# Cmc4 (Cx9C motif-containing protein 4), Mus musculus

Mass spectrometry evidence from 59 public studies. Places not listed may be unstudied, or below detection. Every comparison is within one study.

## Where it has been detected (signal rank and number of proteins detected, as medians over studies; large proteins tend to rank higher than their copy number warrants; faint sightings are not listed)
- glomerulus; rank 2100 of 7400 (2 studies, 1400 to 2900)
- mast cells; rank 2300 of 6600 (1 study)
- peritoneal mast cells; rank 2100 of 4700 (1 study)
- cortex; rank 2600 of 6700 (1 study)
- oocytes; rank 2000 of 3500 (2 studies, 540 to 3400)
- hippocampus; rank 2800 of 6500 (5 studies, 2600 to 5000)
- kidney glomerulus; rank 3300 of 8800 (1 study)
- pancreatic islets; rank 2800 of 5900 (1 study)
- retina; rank 2900 of 6100 (2 studies, 1900 to 3900)
- splenic red pulp macrophages; rank 3100 of 6400 (1 study)
- right ventricle; rank 2900 of 5000 (2 studies, 2400 to 3300)
- left ventricle; rank 2900 of 4900 (2 studies, 2500 to 3300)
- kidney; rank 3500 of 6600 (3 studies, 3300 to 4000)
- peritoneal exudate cells; rank 3000 of 4700 (1 study)
- heart; rank 3100 of 4600 (2 studies, 2900 to 3300)
- diaphragm; rank 3600 of 6100 (1 study)
- cerebral cortex; rank 3900 of 7000 (4 studies, 2200 to 5600)
- stomach; rank 4100 of 7700 (1 study)
- liver; rank 3900 of 6500 (8 studies, middle half 2400 to 4000)
- striatum; rank 3800 of 6100 (2 studies, 3100 to 4500)
- left atrium; rank 3600 of 5500 (1 study)
- right atrium; rank 3700 of 5500 (1 study)
- brain; rank 4100 of 6700 (5 studies, 2400 to 5700)
- hypothalamus; rank 4300 of 6700 (2 studies, 4300 to 4400)
- pancreas; rank 4800 of 7900 (1 study)
- BV-2 cells; rank 5100 of 8100 (1 study)
- gonadal white adipocytes; rank 5000 of 7600 (1 study)
- testis; rank 5700 of 9500 (2 studies, 4600 to 6800)
- ovary; rank 5300 of 7900 (1 study)
- glomeruli; rank 6000 of 9700 (1 study)
- cortical neurons; rank 5700 of 8600 (1 study)
- lung; rank 5600 of 8200 (2 studies, 5300 to 5900)
- embryonic fibroblasts; rank 5900 of 8900 (2 studies, 5800 to 5900)

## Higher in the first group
- 4 weeks vs 1 week of age — brain of C57BL/6J mice — 2.6× (n=9)
- hepatocyte Tsc1 knockout with RagA GTP vs wild type — livers of adult female mice after 24 h fasting — 1.7× (n=4)
- APP NL-G-F knock-in vs wild type, 12 months old — CD11b-positive microglia isolated from cerebrum of mice — quantified only in APP-KI 12 mo (n=3)

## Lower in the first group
- activated vs naive — primary B cells from mouse lymph nodes — quantified only in Naive (n=3)
- LPS and IL-4 (24 h) vs naive — CD19+ B cells sorted from lymph nodes of adult C57BL/6 mice — 3× (n=3)
- anti-CD40 + IL-4 (40 h) vs naive — B cells purified from lymph nodes of adult C57BL/6 mice — 1.8× (n=3)
- anti-IgM (40 h) vs naive — B cells purified from lymph nodes of adult C57BL/6 mice — 1.9× (n=3)
- anti-IgM + anti-CD40 (40 h) vs naive — B cells purified from lymph nodes of adult C57BL/6 mice — 2.1× (n=3)
- anti-IgM + anti-CD40 + IL-4 (40 h) vs naive — B cells purified from lymph nodes of adult C57BL/6 mice — 2.1× (n=3)
- anti-IgM + IL-4 (40 h) vs naive — B cells purified from lymph nodes of adult C57BL/6 mice — 1.7× (n=3)
- CD3/CD28 activation for 24 h vs non-stimulated, empty vector — primary CD4+ T cells from mice transduced with an empty vector — 1.5× (n=4)
- CD3/CD28 activation for 48 h vs non-stimulated, empty vector — primary CD4+ T cells from mice transduced with an empty vector — 1.5× (n=4)
- cyclopiazonic acid (36 h) vs untreated — cranial motor neurons induced from mouse embryonic stem cells — 1.5× (n=2)
- heterozygous Chchd10 mutant knock-in vs wild type — heart tissue of mice — 1.3× (n=4)
- ischemia-reperfusion injury vs sham, both on methionine-deprived diet — kidney of male mice — 1.9× (n=3)
- CCl4 vs olive oil control — liver of male C57BL/6 mice — 1.4× (n=3)
- postnatal day 5 vs day 2 — oocytes isolated from mouse ovaries — 1.6× (n=6)
- beta-cell Vps41 knockout vs floxed control — pancreatic islets of female mice — 1.7× (n=3)
- Ddx41 KI/KI knock-in vs wild type — retina of mice — 1.5× (n=3)
- high-fat diet, L-NAME and chronic hypoxia vs standard chow diet — right ventricle of adult mice — 1.7× (n=4)

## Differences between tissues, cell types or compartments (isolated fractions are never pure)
- sorted mast cells vs total peritoneal exudate cells — Mus musculus — 3.7× higher (n=6)
- pDC vs cDC1 — Mus musculus — quantified only in pDC (n=4)